## CHLRE_05g233900v5 (Plant heme peroxidase family profile domain-containing protein), Chlamydomonas reinhardtii

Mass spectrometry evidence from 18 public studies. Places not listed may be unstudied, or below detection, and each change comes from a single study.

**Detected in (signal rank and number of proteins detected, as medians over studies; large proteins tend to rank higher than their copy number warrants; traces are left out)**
- cultured cells: #340 of 2300 (15 studies, middle half 270 to 430)

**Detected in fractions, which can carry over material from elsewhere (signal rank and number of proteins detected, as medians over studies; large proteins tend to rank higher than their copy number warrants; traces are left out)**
- cultured cells, thylakoid membranes: #190 of 1300 (1 study)
- cultured cells, thylakoids: #490 of 2200 (1 study)
- cultured cells, membranes: #460 of 1800 (1 study)